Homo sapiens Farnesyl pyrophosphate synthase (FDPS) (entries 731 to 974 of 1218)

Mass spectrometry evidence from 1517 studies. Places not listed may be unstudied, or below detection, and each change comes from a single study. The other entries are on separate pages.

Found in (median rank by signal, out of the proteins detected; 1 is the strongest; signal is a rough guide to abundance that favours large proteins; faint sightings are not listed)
  kidney cortex  rank 1700 of 4600 (2 studies, 1300 to 2100)
  embryoid bodies  rank 2100 of 7200 (1 study)
  HSMM-C3 cells  rank 1600 of 4100 (1 study)
  cancer-associated fibroblasts  rank 2000 of 6700 (2 studies, 1300 to 2800)
  umbilical cord blood  rank 1200 of 2200 (1 study)
  C-33 A cells  rank 910 of 1400 (1 study)
  retinal pigment epithelium  rank 2100 of 7100 (1 study)
  tumor  rank 2000 of 6200 (1 study)
  KCNR cells  rank 2300 of 8700 (1 study)
  surgical drain fluid  rank 1000 of 1700 (1 study)
  distal colon  rank 990 of 1600 (1 study)
  heart  rank 1300 of 2800 (5 studies, 790 to 2300)
  thoracic aorta  rank 2100 of 6800 (1 study)
  jejunal enterocytes  rank 2000 of 6200 (1 study)
  VM-Cub-1 cells  rank 1200 of 2400 (1 study)
  placental villi (Homo sapiens with Zika virus)  rank 1400 of 3200 (1 study)
  alveoli  rank 940 of 1400 (1 study)
  dorsolateral prefrontal cortex  rank 1400 of 2800 (1 study)
  NCI-H1568 cells  rank 2100 of 7200 (1 study)
  air-liquid interface bronchial epithelial cultures (Homo sapiens with Rhinovirus C)  rank 1100 of 1900 (1 study)
  pancreatic tumor stroma  rank 1100 of 1900 (1 study)
  KMS-34 cells  rank 1700 of 4700 (1 study)
  brainstem organoids  rank 1400 of 3000 (1 study)
  OMM2.3 cells  rank 1500 of 3300 (1 study)
  Huh7 cells (Homo sapiens with Zika virus)  rank 1100 of 1800 (1 study)
  right atrial appendage  rank 1600 of 3900 (1 study)
  triple-negative breast cancer cells  rank 1200 of 2300 (1 study)
  CD34+ bone marrow cells  rank 1600 of 4100 (1 study)
  circulating osteoprogenitor cells  rank 1400 of 2900 (1 study)
  BT12 cells  rank 1300 of 2400 (1 study)
  HCC1937 cells  rank 1600 of 4100 (1 study)
  cervical squamous cell carcinoma cells  rank 2100 of 6300 (1 study)
  low-grade serous ovarian carcinoma cell lines  rank 1900 of 5500 (1 study)
  Huh7 cells (Homo sapiens with Poliovirus)  rank 1100 of 1800 (1 study)
  amniotic fluid cells  rank 1100 of 1800 (3 studies, 900 to 1700)
  infrarenal aorta  rank 1300 of 2300 (1 study)
  acute myeloid leukemia cells  rank 1700 of 4300 (1 study)
  oral squamous cell carcinoma tissue  rank 1100 of 1700 (1 study)
  HFFF-TERT fibroblasts (Homo sapiens with Human betaherpesvirus 5)  rank 2200 of 7000 (2 studies, 1700 to 2600)
  esophagus  rank 1500 of 3400 (5 studies, 690 to 2600)
  adipose-derived stem cells  rank 1500 of 3100 (1 study)
  seminal vesicle  rank 1100 of 1800 (1 study)
  SK-N-SH cells (Homo sapiens with Severe acute respiratory syndrome coronavirus 2)  rank 1800 of 4600 (1 study)
  parietal cortex  rank 1600 of 3700 (1 study)
  jejunal mucosa  rank 2100 of 6400 (1 study)
  occipital cortex  rank 1600 of 3800 (1 study)
  paraganglioma  rank 1600 of 3500 (1 study)
  melanoma tumor  rank 1400 of 2700 (1 study)
  SU.86.86 cells  rank 2400 of 7900 (1 study)
  colon submucosa/wall  rank 1500 of 3000 (1 study)
  exocrine pancreas parenchyma  rank 1300 of 2500 (1 study)
  RMG-1 cells  rank 1400 of 2500 (1 study)
  pelvis bone marrow  rank 2000 of 5500 (1 study)
  iris  rank 1400 of 2800 (1 study)
  sonicate fluid  rank 1200 of 1900 (2 studies, 610 to 1800)
  epithelium overlying fibroblastic foci  rank 1400 of 2500 (1 study)
  H292 cells  rank 1100 of 1700 (1 study)
  RD cells (Homo sapiens with Enterovirus A71)  rank 1400 of 2600 (1 study)
  Huh7 cells (Homo sapiens with Dengue virus)  rank 1200 of 1800 (1 study)
  skin tumor  rank 2300 of 6500 (1 study)
  myocardium  rank 1500 of 2800 (1 study)
  SUIT-2.028 cells  rank 1200 of 1700 (1 study)
  MEG-01 cells  rank 2400 of 7300 (2 studies, 800 to 4000)
  urothelial tumoroids  rank 1800 of 3800 (1 study)
  proximal tubular epithelial cells  rank 2300 of 6400 (1 study)
  adipocytes  rank 1800 of 3700 (2 studies, 1300 to 2300)
  143B cells  rank 2000 of 4500 (1 study)
  muscle-tendon tissue  rank 1600 of 3000 (1 study)
  myoblasts (Homo sapiens with Zika virus)  rank 1700 of 3300 (1 study)
  placental villi  rank 1700 of 3200 (1 study)
  ABC-1 cells  rank 1700 of 3300 (1 study)
  heart left ventricle  rank 2200 of 5500 (3 studies, 1600 to 2900)
  urothelial tumor cells  rank 1800 of 3700 (1 study)
  left ventricle  rank 2100 of 5000 (5 studies, 1300 to 2700)
  uterine fluid  rank 1500 of 2400 (1 study)
  vertebra bone marrow  rank 2200 of 5400 (1 study)
  EBC-1 cells  rank 2100 of 5000 (2 studies, 2000 to 2300)
  hepatocyte-like cells  rank 1700 of 3300 (1 study)
  HBLAK cells  rank 1500 of 2400 (1 study)
  right atrium  rank 2200 of 5200 (2 studies, 2000 to 2400)
  mitral valve  rank 1700 of 3000 (1 study)
  TIG-3 cells  rank 2600 of 6700 (1 study)
  induced hepatocytes  rank 2400 of 5900 (1 study)
  renal proximal tubular epithelial cells  rank 2800 of 7500 (1 study)
  renal proximal tubular epithelial cells (Homo sapiens with BK polyomavirus)  rank 2800 of 7500 (1 study)
  Burkitt lymphoma tumor  rank 2200 of 4900 (1 study)
  occipital artery  rank 2100 of 4200 (1 study)
  CHME3 cells  rank 2000 of 3800 (1 study)
  ovary  rank 2000 of 3600 (2 studies, 1500 to 2400)
  D283 Med cells  rank 3200 of 9600 (1 study)
  pancreatic stroma  rank 2400 of 5300 (1 study)
  astrocytes (Homo sapiens with Severe acute respiratory syndrome coronavirus 2)  rank 2500 of 5600 (1 study)
  THP-1 macrophages (Homo sapiens with Vaccinia virus)  rank 2900 of 7200 (1 study)
  germinal vesicle oocytes  rank 2700 of 6000 (1 study)
  astrocytes (Homo sapiens with Human immunodeficiency virus 1 with Severe acute respiratory syndrome coronavirus 2)  rank 2600 of 5600 (1 study)
  cortical plate  rank 1800 of 2600 (1 study)
  left atrium  rank 2600 of 5300 (1 study)
  craniopharyngioma  rank 2600 of 5300 (1 study)
  RH36 cells  rank 2300 of 4300 (1 study)
  glioblastoma primary cells  rank 2100 of 3200 (1 study)
  VL-17A cells  rank 2900 of 6100 (1 study)
  testis  rank 2900 of 5700 (1 study)
  temporal artery  rank 2400 of 4200 (1 study)
  LM2 cells  rank 3300 of 7400 (1 study)
  MCF7-TR cells  rank 2200 of 3100 (1 study)
  kidney tubulointerstitium  rank 3200 of 6800 (1 study)
  PEO1 cells  rank 3100 of 6300 (1 study)
  2-cell embryo  rank 3100 of 6100 (1 study)
  pleura  rank 3200 of 5500 (1 study)
  HFF cells infected with parasites (Toxoplasma gondii with Homo sapiens)  rank 2800 of 4000 (1 study)
  bile duct  rank 3000 of 4600 (1 study)
  blastocyst  rank 3400 of 5800 (1 study)
  kidney tubules  rank 3200 of 5000 (1 study)
  fibroblasts (Homo sapiens with Human betaherpesvirus 5)  rank 4400 of 6900 (1 study)

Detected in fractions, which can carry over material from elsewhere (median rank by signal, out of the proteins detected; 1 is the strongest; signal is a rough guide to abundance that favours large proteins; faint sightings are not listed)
  IMR-90 cells, soluble fraction  rank 180 of 7100 (1 study)
  HepaRG cells, culture medium  rank 64 of 640 (1 study)
  myotubes, culture medium  rank 130 of 2500 (1 study)
  MIA PaCa-2 cells, soluble fraction  rank 120 of 2000 (1 study)
  IMR-90 cells, insoluble fraction  rank 230 of 7300 (1 study)
  MHCC97L cells, culture medium  rank 90 of 1100 (1 study)
  3D bone model, culture medium  rank 140 of 2300 (1 study)
  LoVo cells, culture medium  rank 150 of 2100 (1 study)
  MDA-MB-231 cells, cytosol  rank 220 of 4200 (1 study)
  SU-DHL-5 cells, chromatin  rank 210 of 3400 (1 study)
  keratinocytes, culture medium  rank 140 of 1600 (1 study)
  Jurkat cells, extracellular vesicles  rank 210 of 3100 (2 studies, 200 to 220)
  THP-1 macrophages, culture medium  rank 130 of 1200 (1 study)
  LS1034 cells, culture medium  rank 310 of 5700 (1 study)
  MCF10A cells, extracellular vesicles  rank 190 of 2100 (1 study)
  PLB-985 cells, extracellular vesicles  rank 180 of 1500 (1 study)
  SW480 cells, culture medium  rank 290 of 3700 (2 studies, 270 to 300)
  HEK293F cells, cytoplasm  rank 370 of 5700 (1 study)
  BEAS-2B cells, cytoplasm  rank 310 of 3800 (1 study)
  PLB-985 cells, extracellular vesicles (Homo sapiens with Aspergillus fumigatus)  rank 190 of 1500 (1 study)
  Caco-2 cells, culture medium  rank 230 of 2100 (2 studies, 150 to 300)
  LN-308 cells, culture medium  rank 160 of 1100 (1 study)
  U937 cells, culture medium  rank 230 of 2100 (1 study)
  MDS-L cells, nucleus  rank 250 of 2400 (1 study)
  HBEC3-KT cells, culture medium  rank 120 of 460 (1 study)
  breast cancer cell lines, culture medium  rank 210 of 1500 (1 study)
  endothelial cells, soluble fraction  rank 120 of 530 (1 study)
  iPSC-derived astrocytes, culture medium  rank 310 of 3100 (1 study)
  HEK293 cells, cytosol  rank 260 of 2200 (2 studies, 230 to 300)
  Capan-2 cells, culture medium  rank 140 of 560 (1 study)
  P493-6 cells, membranes  rank 300 of 2700 (1 study)
  THP-1 cells, culture medium  rank 280 of 2000 (1 study)
  HT-29 cells, culture medium  rank 300 of 2200 (1 study)
  brain microvascular endothelial cells, culture medium  rank 260 of 1700 (1 study)
  JEG-3 cells, extracellular vesicles (Homo sapiens with Zika virus)  rank 260 of 1600 (1 study)
  engineered vascular tissue, soluble extract  rank 590 of 8100 (1 study)
  glioblastoma cells, culture medium  rank 320 of 2300 (2 studies, 120 to 510)
  apoptotic bodies, extracellular vesicles  rank 320 of 2200 (1 study)
  naive pluripotent stem cells, chromatin  rank 500 of 5600 (1 study)
  A549 cells, late endosomes (Homo sapiens with Influenza A virus)  rank 570 of 7200 (1 study)
  lung cancer cell lines, culture medium  rank 440 of 4100 (1 study)
  LoVo cells, extracellular vesicles  rank 300 of 2000 (1 study)
  AMO-1 cells, cell surface  rank 340 of 2400 (2 studies, 280 to 390)
  primary hepatocytes, culture medium  rank 200 of 870 (1 study)
  MCF-7 cells, extracellular vesicles  rank 330 of 2300 (2 studies, 260 to 400)
  engineered vascular tissue, ECM-enriched extract (guanidine)  rank 610 of 7800 (1 study)
  MM.1S cells, cell surface  rank 390 of 2900 (1 study)
  NCI-H2081 cells, culture medium  rank 280 of 1400 (1 study)
  RT4 cells, amyloid fraction  rank 270 of 1300 (1 study)
  fetal cortex cerebroids, cellular CHAPS-soluble fraction  rank 380 of 2700 (1 study)
  K562 cells, NP-40-soluble fraction  rank 540 of 5400 (1 study)
  MCF7 cells, cytosol  rank 210 of 810 (1 study)
  HepG2 cells, culture medium  rank 250 of 1100 (1 study)
  RKO cells, culture medium  rank 360 of 2200 (1 study)
  LNCaP cells, extracellular vesicles  rank 470 of 3800 (1 study)
  pancreatic stellate cells, culture medium  rank 350 of 2100 (1 study)
  foreskin fibroblasts, cytoplasm  rank 590 of 5900 (1 study)
  SW480 cells, extracellular vesicles  rank 320 of 1600 (2 studies, 290 to 340)
  umbilical vein endothelial cells, mitochondria  rank 420 of 2900 (1 study)
  pancreatic cancer cell lines, cell surface  rank 470 of 3600 (1 study)
  induced pluripotent stem cells, culture medium  rank 310 of 1600 (1 study)
  tumoroids, culture medium  rank 220 of 760 (1 study)
  A549 cells, early endosomes (Homo sapiens with Influenza A virus)  rank 690 of 7400 (1 study)
  fibroblasts, culture medium  rank 290 of 1300 (1 study)
  L363 cells, cell surface  rank 440 of 3000 (1 study)
  adipocytes, culture medium  rank 320 of 1600 (1 study)
  pancreatic cancer stem cells, culture medium  rank 310 of 1400 (1 study)
  A431 cells, culture medium  rank 280 of 1100 (1 study)
  pancreatic cancer cells, culture medium  rank 300 of 1300 (1 study)
  MDA-MB-231 cells, culture medium  rank 440 of 2700 (3 studies, 270 to 520)
  MDA-MB-231 cells, sheddome supernatant  rank 390 of 2100 (1 study)
  COLO 205 cells, culture medium  rank 410 of 2200 (1 study)
  Huh7 cells, culture medium  rank 330 of 1400 (1 study)
  HUVEC, culture medium  rank 490 of 3100 (1 study)
  neuroblastoma tumoroids, culture medium  rank 310 of 1200 (1 study)
  Man-13 embryonic stem cells, culture medium  rank 430 of 2300 (1 study)
  MDA-MB-231 cells, extracellular vesicles  rank 410 of 2100 (1 study)
  brain, total lysate  rank 290 of 1100 (1 study)
  liver, RIPA-soluble fraction  rank 430 of 2200 (1 study)
  pancreatic cancer cell lines, culture medium  rank 490 of 2900 (2 studies, 240 to 750)
  KM12L4a cells, culture medium  rank 480 of 2700 (1 study)
  vascular smooth muscle cells, extracellular vesicles  rank 580 of 3900 (1 study)
  HEK293F cells, cytosol  rank 500 of 2900 (1 study)
  T128 cells, cell surface  rank 500 of 2800 (1 study)
  angular gyrus, sarkosyl-insoluble fraction  rank 600 of 4000 (1 study)
  16HBE14o- cells, microvesicles  rank 590 of 3800 (1 study)
  HEK293 cells, culture medium  rank 420 of 1900 (2 studies, 280 to 560)
  HCT116 cells, extracellular vesicles  rank 420 of 1800 (1 study)
  retina, lysis buffer extract  rank 660 of 4400 (1 study)
  iPSC-derived astrocytes, extracellular vesicles  rank 510 of 2700 (1 study)
  neutrophils, cytosol  rank 380 of 1500 (1 study)
  JEG-3 cells, extracellular vesicles  rank 400 of 1600 (1 study)
  16HBE14o- cells, microvesicles (Homo sapiens with Mycobacteroides abscessus)  rank 670 of 4500 (1 study)
  HEK293 cells, soluble fraction  rank 660 of 4300 (1 study)
  HCT116 cells, culture medium  rank 490 of 2400 (2 studies, 310 to 680)
  H1299 cells, nuclear inclusions  rank 580 of 3300 (1 study)
  Huh7 cells, cytoplasm  rank 770 of 5700 (1 study)
  HCT116 cells, cytoplasm  rank 580 of 3200 (1 study)
  MDA-MB-468 cells, culture medium  rank 500 of 2400 (1 study)
  HT-29 cells, extracellular vesicles  rank 500 of 2300 (1 study)
  HBEC34-KT cells, culture medium  rank 380 of 1400 (1 study)
  PANC-1 cells, culture medium  rank 560 of 2800 (1 study)
  MIA PaCa-2 cells, culture medium  rank 530 of 2600 (2 studies, 510 to 550)
  WI-26 fibroblasts, culture medium  rank 470 of 2000 (1 study)
  H2228 cells, culture medium  rank 390 of 1300 (1 study)
  trophectoderm stem cells, extracellular vesicles  rank 510 of 2300 (1 study)
  MOLM-14 cells, extracellular vesicles  rank 570 of 2800 (1 study)
  BLaER1 cells, chromatin  rank 750 of 4800 (1 study)
  HT-1197 cells, amyloid fraction  rank 420 of 1500 (1 study)
  Expi293F cells, extracellular vesicles  rank 590 of 2900 (1 study)
  ARPE-19 cells, extracellular vesicles  rank 460 of 1700 (1 study)
  mesenchymal stromal cells, extracellular vesicles  rank 520 of 2200 (1 study)
  spinal cord, synaptoneurosomes  rank 830 of 5500 (1 study)
  Jurkat cells, SMA-resistant membranes  rank 430 of 1500 (1 study)
  iPSC-derived motor neurons, synaptosomes  rank 650 of 3300 (1 study)
  lung, soluble fraction  rank 540 of 2300 (1 study)
  brain microvascular endothelial cells, extracellular vesicles  rank 440 of 1500 (1 study)
  NGP cells, plasma membrane  rank 840 of 5500 (1 study)
  HS-5 cells, culture medium  rank 500 of 1900 (1 study)
  Caco-2 cells, extracellular vesicles  rank 470 of 1700 (1 study)
  IMR-5 cells, plasma membrane  rank 770 of 4500 (1 study)
  C-33 A cells, cytoplasm  rank 550 of 2300 (1 study)
  seminal plasma, extracellular vesicles  rank 560 of 2200 (1 study)
  virions (Zaire ebolavirus with Homo sapiens)  rank 680 of 3300 (1 study)
  nasal epithelial cells, mucus  rank 740 of 4000 (1 study)
  bronchial epithelial cells, mucus  rank 750 of 4000 (1 study)
  ASC52telo cells, extracellular vesicles  rank 740 of 3700 (1 study)
  virions (Human betaherpesvirus 5 with Homo sapiens)  rank 660 of 2800 (1 study)
  HNSCC cell lines, culture medium  rank 690 of 3000 (1 study)
  kidney organoids, cellular fraction  rank 810 of 4100 (1 study)